== SM 35:1;O3 ==

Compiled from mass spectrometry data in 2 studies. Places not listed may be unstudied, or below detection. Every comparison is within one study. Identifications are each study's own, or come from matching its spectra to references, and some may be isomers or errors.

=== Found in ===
* whole body (Haemonchus contortus) — 1 study
* aortic valve (Homo sapiens) — 1 study

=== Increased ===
* fibrotic vs mildly diseased section [tricuspid aortic valve tissue from female patients with fibro-calcific aortic valve disease]: 6.2-fold (n=6)
* calcific vs mildly diseased section [tricuspid aortic valve tissue from female patients with fibro-calcific aortic valve disease]: 7.9-fold (n=6)
* calcific vs mildly diseased section [tricuspid aortic valve tissue from male patients with fibro-calcific aortic valve disease]: 2.2-fold (n=8)